# Zea mays Bowman-birk inhibitor1 (ZEAMMB73_Zm00001d042867)

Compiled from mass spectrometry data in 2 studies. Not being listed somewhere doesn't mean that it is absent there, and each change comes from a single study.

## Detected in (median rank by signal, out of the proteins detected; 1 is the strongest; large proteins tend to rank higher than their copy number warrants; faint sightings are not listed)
  leaf (Zea mays with Bipolaris maydis)	rank 240 of 680 (1 study)

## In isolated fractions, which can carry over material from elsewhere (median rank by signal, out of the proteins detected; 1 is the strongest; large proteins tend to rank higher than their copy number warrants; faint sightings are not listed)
  leaf, depleted of abundant proteins	rank 340 of 2100 (1 study)

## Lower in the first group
  drought (10 days) vs well-watered, in inbred B73, in RuBisCO-depleted leaf extracts of maize inbred B73: 3.7-fold (n=3)